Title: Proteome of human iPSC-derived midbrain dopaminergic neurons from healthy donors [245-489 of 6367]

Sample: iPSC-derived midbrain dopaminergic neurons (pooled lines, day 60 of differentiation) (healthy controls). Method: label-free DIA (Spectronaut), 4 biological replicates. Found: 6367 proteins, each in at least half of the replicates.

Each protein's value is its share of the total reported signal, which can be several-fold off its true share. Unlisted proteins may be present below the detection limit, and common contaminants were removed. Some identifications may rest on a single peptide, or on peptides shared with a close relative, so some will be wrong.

245. ARPC4, Actin-related protein 2/3 complex subunit 4 | 0.067%
246. RHOA, Transforming protein RhoA | 0.067%
247. DBN1, Drebrin | 0.066%
248. ATP5MG, ATP synthase F(0) complex subunit g, mitochondrial | 0.066%
249. RPS16, Small ribosomal subunit protein uS9 | 0.066%
250. GLOD4, Glyoxalase domain-containing protein 4 | 0.066%
251. RAB3A, Ras-related protein Rab-3A | 0.065%
252. GSN, Gelsolin | 0.065%
253. ECHS1, Enoyl-CoA hydratase, mitochondrial | 0.065%
254. AK1, Adenylate kinase isoenzyme 1 | 0.065%
255. LY6H, Lymphocyte antigen 6H | 0.065%
256. ALDH2, Aldehyde dehydrogenase, mitochondrial | 0.065%
257. COL6A2, Collagen alpha-2(VI) chain | 0.065%
258. PSMA4, Proteasome subunit alpha type-4 | 0.064%
259. ANP32A, Acidic leucine-rich nuclear phosphoprotein 32 family member A | 0.064%
260. SH3BGRL3, SH3 domain-binding glutamic acid-rich-like protein 3 | 0.064%
261. ATP5MC1/ATP5MC3/ATP5MC2, ATP synthase F(0) complex subunit C1, mitochondrial | 0.064%
262. SPCS1, Signal peptidase complex subunit 1 | 0.064%
263. GANAB, Neutral alpha-glucosidase AB | 0.064%
264. LASP1, LIM and SH3 domain protein 1 | 0.063%
265. SLC25A4, ADP/ATP translocase 1 | 0.063%
266. MYDGF, Myeloid-derived growth factor | 0.063%
267. KIF1A, Kinesin-like protein KIF1A | 0.063%
268. ALCAM, CD166 antigen | 0.063%
269. CPE, Carboxypeptidase E | 0.063%
270. RHOB, Rho-related GTP-binding protein RhoB | 0.063%
271. RUFY3, Protein RUFY3 | 0.062%
272. DCTN2, Dynactin subunit 2 | 0.062%
273. DDAH2, Putative hydrolase DDAH2 | 0.062%
274. SSB, Lupus La protein | 0.061%
275. JPT1, Jupiter microtubule associated homolog 1 | 0.061%
276. HINT1, Adenosine 5'-monophosphoramidase HINT1 | 0.061%
277. SRSF9, Serine/arginine-rich splicing factor 9 | 0.061%
278. HNRNPU, Heterogeneous nuclear ribonucleoprotein U | 0.061%
279. L1CAM, Neural cell adhesion molecule L1 | 0.061%
280. BPIFB1, BPI fold-containing family B member 1 | 0.06%
281. ARL6IP5, PRA1 family protein 3 | 0.059%
282. ATP1A1, Sodium/potassium-transporting ATPase subunit alpha-1 | 0.059%
283. MSN, Moesin | 0.059%
284. TBCB, Tubulin-folding cofactor B | 0.059%
285. SKP1, S-phase kinase-associated protein 1 | 0.059%
286. GNB2, Guanine nucleotide-binding protein G(I)/G(S)/G(T) subunit beta-2 | 0.059%
287. EEF1A2, Elongation factor 1-alpha 2 | 0.058%
288. SPTBN1, Spectrin beta chain, non-erythrocytic 1 | 0.058%
289. SV2A, Synaptic vesicle glycoprotein 2A | 0.058%
290. THY1, Thy-1 membrane glycoprotein | 0.058%
291. TUBB4A, Tubulin beta-4A chain | 0.058%
292. VDAC1, Non-selective voltage-gated ion channel VDAC1 | 0.058%
293. COTL1, Coactosin-like protein | 0.058%
294. RAB3B, Ras-related protein Rab-3B | 0.058%
295. FKBP1A, Peptidyl-prolyl cis-trans isomerase FKBP1A | 0.058%
296. EPPK1, Epiplakin | 0.058%
297. GSTM3, Glutathione S-transferase Mu 3 | 0.058%
298. NCAM2, Neural cell adhesion molecule 2 | 0.058%
299. KRT18, Keratin, type I cytoskeletal 18 | 0.058%
300. CCT7, T-complex protein 1 subunit eta | 0.057%
301. PEA15, Astrocytic phosphoprotein PEA-15 | 0.057%
302. CRIP2, Cysteine-rich protein 2 | 0.057%
303. ACLY, ATP-citrate synthase | 0.057%
304. GARS1, Glycine--tRNA ligase | 0.057%
305. TRIM28, Transcription intermediary factor 1-beta | 0.057%
306. CLTA, Clathrin light chain A | 0.057%
307. DBI, Acyl-CoA-binding protein | 0.057%
308. HNRNPH1, Heterogeneous nuclear ribonucleoprotein H | 0.057%
309. ADD1, Alpha-adducin | 0.057%
310. RPS3A, Small ribosomal subunit protein eS1 | 0.056%
311. PHGDH, D-3-phosphoglycerate dehydrogenase | 0.056%
312. GNAI2, Guanine nucleotide-binding protein G(i) subunit alpha-2 | 0.056%
313. POGLUT1, Protein O-glucosyltransferase 1 | 0.056%
314. HYOU1, Hypoxia up-regulated protein 1 | 0.056%
315. OXCT1, Succinyl-CoA:3-ketoacid coenzyme A transferase 1, mitochondrial | 0.056%
316. TPM3, Tropomyosin alpha-3 chain | 0.056%
317. SPARC, SPARC | 0.056%
318. CAP1, Adenylyl cyclase-associated protein 1 | 0.056%
319. DCLK1, Serine/threonine-protein kinase DCLK1 | 0.056%
320. CAPNS1, Calpain small subunit 1 | 0.055%
321. TCP1, T-complex protein 1 subunit alpha | 0.055%
322. ECEL1, Endothelin-converting enzyme-like 1 | 0.055%
323. GGH, Gamma-glutamyl hydrolase | 0.055%
324. NME1, Nucleoside diphosphate kinase A | 0.055%
325. CALD1, Caldesmon | 0.055%
326. PCBP2, Poly(rC)-binding protein 2 | 0.055%
327. BCAP31, B-cell receptor-associated protein 31 | 0.055%
328. TLN1, Talin-1 | 0.055%
329. HSPA4, Heat shock 70 kDa protein 4 | 0.054%
330. AHNAK, Neuroblast differentiation-associated protein AHNAK | 0.054%
331. DLST, Dihydrolipoyllysine-residue succinyltransferase component of 2-oxoglutarate dehydrogenase complex, mitochondrial | 0.054%
332. SCRN1, Secernin-1 | 0.054%
333. FH, Fumarate hydratase, mitochondrial | 0.054%
334. P4HA1, Prolyl 4-hydroxylase subunit alpha-1 | 0.054%
335. EIF4A1, Eukaryotic initiation factor 4A-I | 0.054%
336. RPS13, Small ribosomal subunit protein uS15 | 0.054%
337. RPS12, Small ribosomal subunit protein eS12 | 0.053%
338. MMP14, Matrix metalloproteinase-14 | 0.053%
339. CD99, CD99 antigen | 0.053%
340. RNH1, Ribonuclease inhibitor | 0.053%
341. LRRC59, Leucine-rich repeat-containing protein 59 | 0.053%
342. SFXN1, Sideroflexin-1 | 0.053%
343. SEPTIN2, Septin-2 | 0.052%
344. REEP5, Receptor expression-enhancing protein 5 | 0.052%
345. ANXA6, Annexin A6 | 0.052%
346. APMAP, Adipocyte plasma membrane-associated protein | 0.052%
347. CKMT1A, Creatine kinase U-type, mitochondrial | 0.052%
348. HNRNPC, Heterogeneous nuclear ribonucleoproteins C1/C2 | 0.052%
349. PHB2, Prohibitin-2 | 0.052%
350. DYNC1LI2, Cytoplasmic dynein 1 light intermediate chain 2 | 0.052%
351. TMED10, Transmembrane emp24 domain-containing protein 10 | 0.051%
352. MANF, Mesencephalic astrocyte-derived neurotrophic factor | 0.051%
353. SLC25A6, ADP/ATP translocase 3 | 0.051%
354. HPRT1, Hypoxanthine-guanine phosphoribosyltransferase | 0.051%
355. COL3A1, Collagen alpha-1(III) chain | 0.051%
356. CAND1, Cullin-associated NEDD8-dissociated protein 1 | 0.051%
357. EEF1D, Elongation factor 1-delta | 0.051%
358. NAP1L1, Nucleosome assembly protein 1-like 1 | 0.05%
359. TXNDC5, Thioredoxin domain-containing protein 5 | 0.05%
360. MARS1, Methionine--tRNA ligase, cytoplasmic | 0.05%
361. CNDP2, Cytosolic non-specific dipeptidase | 0.05%
362. ATP5PB, ATP synthase peripheral stalk subunit b, mitochondrial | 0.05%
363. AKR1A1, Aldo-keto reductase family 1 member A1 | 0.05%
364. RAB10, Ras-related protein Rab-10 | 0.05%
365. CCT2, T-complex protein 1 subunit beta | 0.05%
366. ARPC2, Actin-related protein 2/3 complex subunit 2 | 0.05%
367. COPA, Coatomer subunit alpha | 0.05%
368. RPS5, Small ribosomal subunit protein uS7 | 0.05%
369. STX7, Syntaxin-7 | 0.05%
370. PAFAH1B1, Platelet-activating factor acetylhydrolase IB subunit beta | 0.049%
371. SRP9, Signal recognition particle 9 kDa protein | 0.049%
372. ACTR2, Actin-related protein 2 | 0.049%
373. BANF1, Barrier-to-autointegration factor | 0.049%
374. ATP6V1B2, V-type proton ATPase subunit B, brain isoform | 0.048%
375. RPS14, Small ribosomal subunit protein uS11 | 0.048%
376. ACTN1, Alpha-actinin-1 | 0.048%
377. PSMA3, Proteasome subunit alpha type-3 | 0.048%
378. CNTN1, Contactin-1 | 0.048%
379. ATP1B3, Sodium/potassium-transporting ATPase subunit beta-3 | 0.048%
380. ARPC3, Actin-related protein 2/3 complex subunit 3 | 0.048%
381. PSMB1, Proteasome subunit beta type-1 | 0.048%
382. SLC3A2, Amino acid transporter heavy chain SLC3A2 | 0.048%
383. PSMB6, Proteasome subunit beta type-6 | 0.048%
384. CCT4, T-complex protein 1 subunit delta | 0.048%
385. PSMB5, Proteasome subunit beta type-5 | 0.048%
386. NEDD8, Ubiquitin-like protein NEDD8 | 0.048%
387. CACNA2D1, Voltage-dependent calcium channel subunit alpha-2/delta-1 | 0.048%
388. XRCC5, X-ray repair cross-complementing protein 5 | 0.047%
389. LGALS3BP, Galectin-3-binding protein | 0.047%
390. ATP5IF1, ATPase inhibitor, mitochondrial | 0.047%
391. ACTR3, Actin-related protein 3 | 0.047%
392. GPM6A, Neuronal membrane glycoprotein M6-a | 0.047%
393. CCT5, T-complex protein 1 subunit epsilon | 0.047%
394. CYB5B, Cytochrome b5 type B | 0.047%
395. PSMA6, Proteasome subunit alpha type-6 | 0.047%
396. RPL22, Large ribosomal subunit protein eL22 | 0.047%
397. SGTA, Small glutamine-rich tetratricopeptide repeat-containing protein alpha | 0.047%
398. BGN, Biglycan | 0.046%
399. ATP5F1D, ATP synthase F(1) complex subunit delta, mitochondrial | 0.046%
400. PTBP1, Polypyrimidine tract-binding protein 1 | 0.046%
401. SSR4, Translocon-associated protein subunit delta | 0.046%
402. FKBP2, Peptidyl-prolyl cis-trans isomerase FKBP2 | 0.046%
403. MAPRE1, Microtubule-associated protein RP/EB family member 1 | 0.046%
404. SNAP25, Synaptosomal-associated protein 25 | 0.046%
405. PGM2L1, Glucose 1,6-bisphosphate synthase | 0.046%
406. RAB1A, Ras-related protein Rab-1A | 0.046%
407. ACTR1A, Alpha-centractin | 0.046%
408. TPM1, Tropomyosin alpha-1 chain | 0.046%
409. FUBP1, Far upstream element-binding protein 1 | 0.046%
410. DNAJC12, DnaJ homolog subfamily C member 12 | 0.045%
411. FLNC, Filamin-C | 0.045%
412. TAGLN, Transgelin | 0.045%
413. MAPRE3, Microtubule-associated protein RP/EB family member 3 | 0.045%
414. RAB2A, Ras-related protein Rab-2A | 0.045%
415. TPT1, Translationally-controlled tumor protein | 0.045%
416. HSPH1, Heat shock protein 105 kDa | 0.045%
417. GOT1, Aspartate aminotransferase, cytoplasmic | 0.045%
418. GAA, Lysosomal alpha-glucosidase | 0.045%
419. HEXA, Beta-hexosaminidase subunit alpha | 0.045%
420. PFKP, ATP-dependent 6-phosphofructokinase, platelet type | 0.045%
421. COL6A1, Collagen alpha-1(VI) chain | 0.044%
422. WDR1, WD repeat-containing protein 1 | 0.044%
423. ATP5MF, ATP synthase F(0) complex subunit f, mitochondrial | 0.044%
424. PSMA1, Proteasome subunit alpha type-1 | 0.044%
425. KCTD12, BTB/POZ domain-containing protein KCTD12 | 0.044%
426. SRI, Sorcin | 0.044%
427. SH3BGRL, Adapter SH3BGRL | 0.044%
428. CAPZA1, F-actin-capping protein subunit alpha-1 | 0.044%
429. RPN1, Dolichyl-diphosphooligosaccharide--protein glycosyltransferase subunit 1 | 0.044%
430. EPB41L3, Band 4.1-like protein 3 | 0.044%
431. DDAH1, N(G),N(G)-dimethylarginine dimethylaminohydrolase 1 | 0.044%
432. DLK1, Protein delta homolog 1 | 0.044%
433. FXYD6, FXYD domain-containing ion transport regulator 6 | 0.044%
434. S100A6, Protein S100-A6 | 0.044%
435. CHGB, Secretogranin-1 | 0.044%
436. RPS9, Small ribosomal subunit protein uS4 | 0.044%
437. EIF4H, Eukaryotic translation initiation factor 4H | 0.044%
438. SFXN3, Sideroflexin-3 | 0.044%
439. PPARD, Peroxisome proliferator-activated receptor delta | 0.043%
440. DLD, Dihydrolipoyl dehydrogenase, mitochondrial | 0.043%
441. PDHB, Pyruvate dehydrogenase E1 component subunit beta, mitochondrial | 0.043%
442. NUDC, Nuclear migration protein nudC | 0.043%
443. FKBP4, Peptidyl-prolyl cis-trans isomerase FKBP4 | 0.043%
444. RPL12, Large ribosomal subunit protein uL11 | 0.043%
445. ELOB, Elongin-B | 0.043%
446. UGDH, UDP-glucose 6-dehydrogenase | 0.043%
447. KHSRP, Far upstream element-binding protein 2 | 0.043%
448. ITGB1, Integrin beta-1 | 0.043%
449. H1-5, Histone H1.5 | 0.043%
450. NONO, Non-POU domain-containing octamer-binding protein | 0.043%
451. RPS2, Small ribosomal subunit protein uS5 | 0.043%
452. VPS35, Vacuolar protein sorting-associated protein 35 | 0.043%
453. ACTN4, Alpha-actinin-4 | 0.042%
454. ARF5, ADP-ribosylation factor 5 | 0.042%
455. KLC1, Kinesin light chain 1 | 0.042%
456. RPS25, Small ribosomal subunit protein eS25 | 0.042%
457. NSF, Vesicle-fusing ATPase | 0.042%
458. RPL38, Large ribosomal subunit protein eL38 | 0.042%
459. RPS21, Small ribosomal subunit protein eS21 | 0.042%
460. RACK1, Small ribosomal subunit protein RACK1 | 0.042%
461. RPLP0, Large ribosomal subunit protein uL10 | 0.042%
462. COPZ1, Coatomer subunit zeta-1 | 0.042%
463. MDK, Midkine | 0.042%
464. IQGAP1, Ras GTPase-activating-like protein IQGAP1 | 0.042%
465. ACAT1, Acetyl-CoA acetyltransferase, mitochondrial | 0.042%
466. AARS1, Alanine--tRNA ligase, cytoplasmic | 0.042%
467. FUCA1, Tissue alpha-L-fucosidase | 0.042%
468. PRKAR2A, cAMP-dependent protein kinase type II-alpha regulatory subunit | 0.042%
469. AP2B1, AP-2 complex subunit beta | 0.042%
470. MYO5A, Unconventional myosin-Va | 0.042%
471. AP1B1, AP-1 complex subunit beta-1 | 0.042%
472. PGLS, 6-phosphogluconolactonase | 0.041%
473. NME2, Nucleoside diphosphate kinase B | 0.041%
474. UQCRC1, Cytochrome b-c1 complex subunit 1, mitochondrial | 0.041%
475. DDX6, Probable ATP-dependent RNA helicase DDX6 | 0.041%
476. FABP3, Fatty acid-binding protein, heart | 0.041%
477. TMEM35A, Novel acetylcholine receptor chaperone | 0.041%
478. MAPK1IP1L, MAPK-interacting and spindle-stabilizing protein-like | 0.041%
479. NUDT3, Diphosphoinositol polyphosphate phosphohydrolase 1 | 0.041%
480. GSTO1, Glutathione S-transferase omega-1 | 0.041%
481. HSD17B12, Very-long-chain 3-oxoacyl-CoA reductase | 0.041%
482. CACYBP, Calcyclin-binding protein | 0.041%
483. RPL30, Large ribosomal subunit protein eL30 | 0.041%
484. SNCA, Alpha-synuclein | 0.041%
485. DYNC1I2, Cytoplasmic dynein 1 intermediate chain 2 | 0.041%
486. NPC2, NPC intracellular cholesterol transporter 2 | 0.041%
487. ERP44, Endoplasmic reticulum resident protein 44 | 0.041%
488. VDAC2, Non-selective voltage-gated ion channel VDAC2 | 0.041%
489. MYH10, Myosin-10 | 0.04%